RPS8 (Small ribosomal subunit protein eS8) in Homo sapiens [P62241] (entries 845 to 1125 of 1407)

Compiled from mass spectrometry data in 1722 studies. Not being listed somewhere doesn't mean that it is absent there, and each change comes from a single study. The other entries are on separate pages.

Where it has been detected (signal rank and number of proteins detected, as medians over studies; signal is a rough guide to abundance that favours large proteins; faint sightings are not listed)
neutrophils	rank 820 of 2900 (5 studies, 450 to 1600)
mitral valve	rank 830 of 3000 (1 study)
ABC-1 cells	rank 880 of 3300 (1 study)
inner annulus fibrosus	rank 490 of 970 (1 study)
retina	rank 1000 of 4100 (2 studies, 490 to 1500)
stem cell-derived islets	rank 1100 of 4700 (1 study)
left atrial appendage	rank 750 of 2200 (1 study)
motor cortex	rank 900 of 3000 (1 study)
sputum	rank 760 of 2200 (2 studies, 340 to 1200)
cortex-derived Silk-Ovarioids	rank 400 of 580 (1 study)
skeletal muscle	rank 760 of 2200 (15 studies, middle half 700 to 970)
dorsolateral prefrontal cortex	rank 880 of 2800 (1 study)
urothelial cells (Homo sapiens with BK polyomavirus)	rank 1500 of 7500 (1 study)
OCI-Ly1 cells	rank 1500 of 7900 (1 study)
hepatocyte-like cells	rank 970 of 3300 (1 study)
sural nerve	rank 520 of 920 (1 study)
urothelial cells	rank 1500 of 7500 (1 study)
entorhinal cortex	rank 1200 of 4800 (1 study)
temporal lobe	rank 1100 of 3800 (1 study)
occipital cortex	rank 1100 of 3800 (1 study)
ocular surface	rank 690 of 1600 (1 study)
premotor cortex	rank 1100 of 3700 (1 study)
hippocampus	rank 1100 of 4100 (4 studies, 810 to 1300)
metastatic tumor	rank 800 of 2100 (1 study)
saliva (microbial community with Homo sapiens)	rank 590 of 1100 (1 study)
urothelial tumoroids	rank 1100 of 3800 (1 study)
soleus muscle	rank 1200 of 4700 (2 studies, 380 to 2100)
HFF cells infected with parasites (Toxoplasma gondii with Homo sapiens)	rank 1200 of 4000 (1 study)
gastric tumor stroma	rank 720 of 1500 (1 study)
renal proximal tubular epithelial cells (Homo sapiens with BK polyomavirus)	rank 1600 of 7500 (1 study)
oocytes	rank 800 of 1900 (1 study)
muscle-tendon tissue	rank 1000 of 3000 (1 study)
renal proximal tubular epithelial cells	rank 1600 of 7500 (1 study)
visceral adipose tissue	rank 900 of 2400 (2 studies, 620 to 1200)
adrenal medulla	rank 910 of 2400 (1 study)
appendix	rank 860 of 2000 (1 study)
left ventricle myocardium	rank 1000 of 2800 (1 study)
intestinal organoids	rank 660 of 1200 (2 studies, 440 to 880)
intervertebral disc	rank 730 of 1400 (1 study)
nasal mucosa	rank 1200 of 4000 (1 study)
white matter	rank 1100 of 3100 (4 studies, 690 to 1300)
NP/inner annulus fibrosus	rank 630 of 990 (1 study)
infrarenal aorta	rank 960 of 2300 (1 study)
MCF7-TR cells	rank 720 of 1300 (1 study)
uterine fluid	rank 1000 of 2400 (1 study)
reticulocytes	rank 700 of 1200 (1 study)
temporal artery	rank 1400 of 4200 (1 study)
follicular fluid	rank 660 of 980 (1 study)
NCM460 cells	rank 780 of 1300 (1 study)
medulla oblongata	rank 1200 of 2900 (1 study)
Hs68 cells	rank 740 of 1200 (1 study)
parietal cortex	rank 1300 of 3700 (1 study)
LM2 cells	rank 1900 of 7400 (1 study)
urine	rank 1100 of 2100 (2 studies, 820 to 1300)
skeletal muscle fibers	rank 1100 of 2200 (7 studies, 780 to 1500)
nasal secretions	rank 940 of 1400 (1 study)
prefrontal cortex	rank 1000 of 1600 (3 studies, 600 to 1100)
blood	rank 1500 of 3400 (1 study)
thrombus	rank 1200 of 2300 (1 study)
pleura	rank 2000 of 5500 (1 study)
occipital artery	rank 1900 of 4200 (1 study)
carotid artery	rank 1500 of 2200 (1 study)

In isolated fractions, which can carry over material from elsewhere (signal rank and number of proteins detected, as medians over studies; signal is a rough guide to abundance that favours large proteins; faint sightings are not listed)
HEK293F cells, sucrose cushion pellet	rank 3 of 2000 (1 study)
HEK293 cells, polysome fractions 11-20	rank 5 of 2300 (1 study)
HEK293 cells, polysome fractions 9-10	rank 12 of 2900 (1 study)
Huh7 cells, polysomes (Homo sapiens with Zika virus)	rank 7 of 960 (1 study)
NGP cells, plasma membrane	rank 18 of 5500 (1 study)
Huh7 cells, polysomes (Homo sapiens with Dengue virus)	rank 8 of 880 (1 study)
Huh7 cells, polysomes (Homo sapiens with Poliovirus)	rank 9 of 990 (1 study)
virions (Zaire ebolavirus with Homo sapiens)	rank 17 of 3300 (1 study)
Expi293F cells, ribosomes	rank 6 of 410 (1 study)
mammary epithelial cells, ribosomes	rank 9 of 880 (1 study)
Huh7 cells, polysomes	rank 10 of 990 (1 study)
rhabdomyosarcoma cells, membranes	rank 24 of 4500 (1 study)
HEK293T cells, microsomes	rank 32 of 6400 (1 study)
IMR-90 cells, insoluble fraction	rank 35 of 7300 (1 study)
SupT1 cells, virions (Homo sapiens with Human immunodeficiency virus 1)	rank 8 of 370 (1 study)
hippocampus, lysis buffer extract	rank 29 of 4300 (1 study)
A549 cells, early endosomes (Homo sapiens with Influenza A virus)	rank 38 of 7400 (1 study)
HT-1197 cells, amyloid fraction	rank 18 of 1500 (1 study)
U2OS cells, microtubule-enriched residue	rank 28 of 2800 (1 study)
K562 cells, extracellular vesicles	rank 22 of 1700 (2 studies, 14 to 31)
retina, lysis buffer extract	rank 39 of 4400 (1 study)
BEAS-2B cells, cytoplasm	rank 37 of 3800 (1 study)
HEK293F cells, microsomes	rank 36 of 3500 (1 study)
AC16 cells, extracellular vesicles	rank 29 of 2000 (1 study)
HEK293 cells, extracellular vesicles	rank 18 of 770 (1 study)
engineered vascular tissue, ECM-enriched extract (guanidine)	rank 58 of 7800 (1 study)
myoblasts, membranes	rank 36 of 3000 (1 study)
retina, RIPA buffer extract	rank 48 of 4600 (1 study)
HEK293F cells, cytoplasm	rank 55 of 5700 (1 study)
HEK293F cells, cytosol	rank 42 of 2900 (1 study)
RT4 cells, amyloid fraction	rank 29 of 1300 (1 study)
MDA-MB-231 cells, cytosol	rank 53 of 4200 (1 study)
HEK293 cells, Sarkosyl-soluble fraction	rank 48 of 3300 (1 study)
T128 cells, cell surface	rank 46 of 2800 (1 study)
NCI-H358 tumoroids, extracellular matrix extract	rank 44 of 2500 (1 study)
umbilical vein endothelial cells, mitochondria (Homo sapiens with Acinetobacter baumannii)	rank 47 of 2600 (1 study)
podocytes, integrin adhesion complexes	rank 16 of 280 (1 study)
CD138+ myeloma plasma cells, cell surface	rank 19 of 330 (1 study)
fibroblasts, ribosomes	rank 24 of 400 (1 study)
MOLM-14 cells, extracellular vesicles	rank 64 of 2800 (1 study)
umbilical vein endothelial cells, mitochondria	rank 66 of 2900 (1 study)
HEK293T cells, extracellular vesicles	rank 60 of 2300 (4 studies, 15 to 190)
iPSC-derived cardiac fibroblast matrix, decellularized extracellular matrix	rank 98 of 5700 (1 study)
iPSC-derived astrocytes, extracellular vesicles (Homo sapiens with JC polyomavirus)	rank 79 of 3600 (1 study)
HEK293 cells, exported nanoparticle-condensate complexes	rank 67 of 2500 (1 study)
MDA-MB-231 cells, membranes	rank 89 of 4300 (1 study)
C-33 A cells, cytoplasm	rank 65 of 2300 (1 study)
A549 cells, late endosomes (Homo sapiens with Influenza A virus)	rank 120 of 7200 (1 study)
SK-OV-3 cells, extracellular vesicles	rank 47 of 1200 (1 study)
hippocampus, RIPA buffer extract	rank 90 of 4200 (1 study)
lung, insoluble fraction	rank 52 of 1400 (1 study)
culture medium, virions	rank 7 of 22 (1 study)
induced pluripotent stem cells, mitochondria-enriched membranes	rank 86 of 3300 (1 study)
A3.01 cells, extracellular vesicles	rank 42 of 770 (1 study)
trophectoderm stem cells, nanovesicles	rank 70 of 2100 (1 study)
16HBE14o- cells, extracellular vesicles	rank 45 of 830 (1 study)
MDA-MB-231 cells, nucleus	rank 110 of 4600 (1 study)
HEK293 cells, cytosol	rank 74 of 2200 (2 studies, 59 to 89)
U2OS cells, nucleus	rank 78 of 2300 (2 studies, 53 to 100)
BLaER1 cells, chromatin	rank 110 of 4800 (1 study)
BEAS-2B cells, nucleus	rank 99 of 3600 (1 study)
cingulate gyrus, sarkosyl-insoluble fraction	rank 55 of 1100 (1 study)
SK-N-BE(2)-C cells, plasma membrane	rank 120 of 4900 (1 study)
RL95-2 cells, extracellular vesicles	rank 65 of 1400 (1 study)
K562 cells, lysosomal insoluble fraction	rank 100 of 3600 (1 study)
HEK293T cells, virus-like particles	rank 17 of 93 (1 study)
kidney organoids, cellular fraction	rank 110 of 4100 (1 study)
HT-29 cells, extracellular vesicles	rank 86 of 2300 (1 study)
IMR-5 cells, plasma membrane	rank 120 of 4500 (1 study)
HCT116 cells, membranes	rank 100 of 3100 (2 studies, 52 to 150)
NCCIT cells, membranes	rank 110 of 3400 (1 study)
16HBE14o- cells, microvesicles	rank 120 of 3800 (1 study)
vascular smooth muscle cells, extracellular vesicles	rank 93 of 2300 (2 studies, 83 to 100)
fibroblasts, mitochondria-enriched membranes	rank 110 of 3100 (1 study)
SH-SY5Y cells, plasma membrane	rank 140 of 4600 (1 study)
A549 cells, nucleus	rank 79 of 1500 (1 study)
MCF-7 cells, extracellular vesicles	rank 90 of 2000 (5 studies, 23 to 390)
AGS cells, extracellular vesicles	rank 77 of 1400 (1 study)
16HBE14o- cells, microvesicles (Homo sapiens with Mycobacteroides abscessus)	rank 140 of 4500 (1 study)
melanoma cells, 40S ribosomal subunits	rank 44 of 460 (1 study)
LAPC-4 cells, extracellular vesicles	rank 160 of 5600 (1 study)
Huh7 cells, cytoplasm	rank 160 of 5700 (1 study)
fetal cortex cerebroids, soluble ECM fraction	rank 110 of 2800 (1 study)
HCT116 cells, extracellular vesicles	rank 74 of 1200 (2 studies, 46 to 100)
AGS cells, extracellular vesicles (Homo sapiens with Helicobacter pylori)	rank 84 of 1600 (1 study)
MIA PaCa-2 cells, membranes	rank 100 of 2300 (1 study)
engineered vascular tissue, soluble extract	rank 200 of 8100 (1 study)
MM.1S cells, cell surface	rank 120 of 2900 (1 study)
MT-2 cells, culture medium (Homo sapiens with human T-lymphotropic virus 1)	rank 67 of 830 (1 study)
U937 cells, culture medium	rank 110 of 2100 (1 study)
MDA-MB-231 cells, extracellular vesicles	rank 100 of 1900 (5 studies, 46 to 480)
SH-SY5Y cells, extracellular neuromelanin-like granules	rank 100 of 1900 (1 study)
foreskin fibroblasts, cytoplasm	rank 180 of 5900 (1 study)
HAP1 cells, mitochondria	rank 120 of 2700 (1 study)
H1299 cells, nuclear inclusions	rank 140 of 3300 (1 study)
activated naive B cells, cytoplasm	rank 59 of 560 (1 study)
HEK293 cells, nucleoplasm	rank 150 of 3700 (2 studies, 110 to 200)
U2OS cells, mitochondrial membranes	rank 160 of 3600 (1 study)
BEL-1 cells, cell surface	rank 120 of 2300 (1 study)
SK-N-AS cells, plasma membrane	rank 170 of 4400 (1 study)
endothelial cells, extracellular vesicles	rank 87 of 1100 (1 study)
SW1353 cells, ribosomes	rank 50 of 360 (1 study)
HEK293F cells, nucleus	rank 190 of 5100 (1 study)
HPDE6-C7 cells, cell-derived extracellular matrix	rank 63 of 570 (1 study)
lung fibroblasts, extracellular matrix	rank 77 of 850 (1 study)
C91/PL cells, virions (Homo sapiens with Human T-lymphotropic virus 1)	rank 120 of 2100 (1 study)
COLO 205 cells, extracellular vesicles	rank 120 of 2100 (1 study)
kidney organoids, extracellular matrix	rank 160 of 3500 (1 study)
fibroblasts, organelles	rank 220 of 6700 (1 study)
U2OS cells, mitochondria-enriched membranes	rank 180 of 3900 (1 study)
metastatic melanoma tissue, extracellular vesicles	rank 220 of 6000 (1 study)
SH-SY5Y cells, cell surface	rank 140 of 2300 (1 study)
HL-60 cells, nucleus	rank 100 of 1300 (1 study)
L363 cells, cell surface	rank 160 of 3000 (1 study)
SiHa cells, cytoplasm	rank 130 of 2200 (1 study)
fibroblasts, organelles (Homo sapiens with Murine respirovirus)	rank 240 of 6700 (1 study)
NLF cells, plasma membrane	rank 200 of 4300 (1 study)
KG-1a cells, SMA-resistant membranes	rank 160 of 2700 (1 study)
H9 embryonic stem cells, acid extractome	rank 33 of 110 (1 study)
SK-BR-3 cells, membranes	rank 150 of 2500 (1 study)
neuroblastoma tumoroids, culture medium	rank 110 of 1200 (1 study)
KOPN-8 cells, cell surface	rank 150 of 2100 (1 study)
natural killer cells, extracellular vesicles	rank 84 of 700 (1 study)
placental mesenchymal stromal cells, extracellular vesicles	rank 94 of 880 (1 study)
HEK293T cells, FUS droplets	rank 160 of 2400 (1 study)
HEK293T cells, SDS-insoluble fraction	rank 53 of 280 (1 study)
AMO-1 cells, cell surface	rank 160 of 2600 (3 studies, 120 to 550)
RPE1 cells, DNA-protein cross-links	rank 150 of 2200 (1 study)
trophectoderm stem cells, extracellular vesicles	rank 150 of 2300 (1 study)
MRC-5 cells, membranes	rank 140 of 1800 (2 studies, 64 to 210)
HL-60 cells, SMA-resistant membranes	rank 120 of 1400 (1 study)
melanoma cells, 80S monosomes	rank 52 of 250 (1 study)
prostate cancer cells, culture medium	rank 200 of 3600 (2 studies, 55 to 350)
NBL-S cells, plasma membrane	rank 240 of 4800 (1 study)
HCT116 cells, nucleus	rank 190 of 3100 (4 studies, 160 to 460)
OE21 cells, culture medium	rank 120 of 1200 (1 study)
HEK293T cells, polyG inclusions	rank 79 of 520 (1 study)
HaCaT cells, culture medium	rank 130 of 1300 (1 study)
KM12L4a cells, culture medium	rank 190 of 2700 (1 study)
PNT2 cells, membranes	rank 200 of 3000 (1 study)
NCI-H358 cells in decellularized lung scaffold, extracellular matrix extract (Homo sapiens with Rattus norvegicus)	rank 200 of 3000 (1 study)
ARH-77 cells, cell surface	rank 180 of 2500 (1 study)
apoptotic bodies, extracellular vesicles	rank 170 of 2200 (1 study)
Jurkat cells, extracellular vesicles	rank 200 of 3100 (2 studies, 160 to 250)
liver, microsomes	rank 230 of 3800 (1 study)
PANC-1 cells, cell surface	rank 140 of 1400 (1 study)
pancreatic cancer cells, culture medium	rank 140 of 1300 (1 study)
brain microvascular endothelial cells, extracellular vesicles	rank 150 of 1500 (3 studies, 120 to 360)
substantia nigra, neuromelanin granules	rank 160 of 1800 (1 study)
HIPEC cells, extracellular vesicles (Homo sapiens with Human betaherpesvirus 5)	rank 180 of 2300 (1 study)
iPSC-derived astrocytes, extracellular vesicles	rank 240 of 3600 (1 study)
THP-1 macrophages, lipid droplets	rank 160 of 1600 (1 study)
activated naive B cells, membranes	rank 67 of 290 (1 study)
pancreatic cancer stem cells, culture medium	rank 150 of 1400 (1 study)
cerebellum, extracellular matrix	rank 79 of 390 (1 study)
OMM2.5 cells, extracellular vesicles	rank 160 of 1600 (1 study)
Man-13 embryonic stem cells, culture medium	rank 190 of 2300 (1 study)
KE-37 cells, centrosomes	rank 220 of 3000 (1 study)
virions (Human betaherpesvirus 5 with Homo sapiens)	rank 200 of 2300 (2 studies, 94 to 300)
NB-EBC1 cells, plasma membrane	rank 300 of 5000 (1 study)
U2OS cells, chromatin	rank 250 of 3600 (2 studies, 230 to 270)
SU-DHL-5 cells, chromatin	rank 240 of 3400 (1 study)
cardiac progenitor cells, extracellular vesicles	rank 130 of 960 (2 studies, 87 to 180)
BV-173 cells, cell surface	rank 210 of 2500 (1 study)
foreskin fibroblasts, nucleus	rank 290 of 4500 (1 study)
HD-MB03 cells, nucleus	rank 200 of 2200 (1 study)
Kelly cells, plasma membrane	rank 250 of 3400 (1 study)
HEK293T cells, mitochondria	rank 230 of 2800 (2 studies, 200 to 270)
K562 cells, lysosomes	rank 270 of 3700 (1 study)
neuroblastoma xenograft, plasma membrane	rank 300 of 4300 (1 study)
RS4;11 cells, cell surface	rank 240 of 2600 (1 study)
HEK293 cells, soluble fraction	rank 300 of 4300 (1 study)
pancreatic stellate cells, culture medium	rank 210 of 2100 (1 study)
PLB-985 cells, extracellular vesicles (Homo sapiens with Aspergillus fumigatus)	rank 180 of 1500 (1 study)
HUVEC, extracellular matrix deposit	rank 190 of 1700 (1 study)
HIPEC cells, extracellular vesicles	rank 220 of 2200 (1 study)
H69AR cells, membranes	rank 130 of 830 (1 study)
colorectal cancer cell lines, culture medium	rank 300 of 4100 (1 study)
adipocytes, extracellular vesicles	rank 140 of 920 (1 study)
BJ fibroblasts, protein aggregates	rank 180 of 1500 (1 study)
lung adenocarcinoma cell lines, membranes	rank 220 of 2200 (1 study)
RPMI 8226 cells, cell surface	rank 250 of 2900 (2 studies, 200 to 300)
CD4+ T cells, extracellular vesicles	rank 150 of 1000 (1 study)
middle frontal gyrus, membranes	rank 200 of 1700 (1 study)
RPE-1 cells, cell-derived extracellular matrix	rank 170 of 1200 (1 study)
breast fibroblasts, extracellular vesicles	rank 170 of 1100 (1 study)
EBV B lymphoblastoid cells, cell surface	rank 260 of 2700 (1 study)
Jurkat cells, SMA-resistant membranes	rank 190 of 1500 (1 study)
HCT116 cells, nucleoli	rank 160 of 970 (1 study)
myeloma plasma cells, cell surface	rank 230 of 2000 (1 study)
fetal cortex cerebroids, cellular CHAPS-soluble fraction	rank 260 of 2700 (1 study)
coronary artery endothelial cells, nucleus	rank 170 of 1200 (1 study)
naive pluripotent stem cells, chromatin	rank 380 of 5600 (1 study)
glomerulus, extracellular matrix-enriched fraction	rank 170 of 1100 (1 study)
brain microvascular endothelial cells, extracellular vesicles (Homo sapiens with Escherichia coli)	rank 180 of 1200 (1 study)
cancer-associated myofibroblasts, culture medium	rank 160 of 1000 (1 study)
TOM-1 cells, cell surface	rank 250 of 2300 (1 study)
brain tumor, extracellular matrix	rank 95 of 340 (1 study)
induced pluripotent stem cells, culture medium	rank 200 of 1600 (1 study)
cerebral cortex, microvessels	rank 400 of 6100 (1 study)
MCF10A cells, extracellular vesicles	rank 170 of 1000 (3 studies, 120 to 230)
cancer-associated fibroblasts, culture medium	rank 340 of 4100 (1 study)
liver, RIPA-insoluble fraction	rank 210 of 1600 (1 study)
HCT116 cells, mitochondria	rank 280 of 2700 (1 study)
HEK293 cells, chromatin	rank 350 of 4500 (1 study)
circulating angiogenic cells, culture medium	rank 180 of 1100 (1 study)
LoVo cells, extracellular vesicles	rank 240 of 2000 (1 study)
MEG-01 cells, secretome	rank 260 of 2300 (1 study)
T-47D cells, extracellular vesicles	rank 140 of 690 (1 study)
glioblastoma cells, mitochondria-associated membranes	rank 480 of 7500 (1 study)
THP-1 cells, culture medium	rank 250 of 2000 (1 study)
HCT116 cells, cytoplasm	rank 310 of 3000 (2 studies, 110 to 500)
SEM cells, cell surface	rank 280 of 2400 (1 study)
breast cancer bone metastatic cells, Dact1 condensates	rank 190 of 1100 (1 study)
regulatory T cells, extracellular vesicles	rank 170 of 840 (1 study)
monocyte-derived macrophages, cell surface	rank 170 of 890 (1 study)
PLB-985 cells, extracellular vesicles	rank 230 of 1500 (1 study)
HepaRG cells, culture medium	rank 150 of 640 (1 study)
REH cells, cell surface	rank 280 of 2300 (1 study)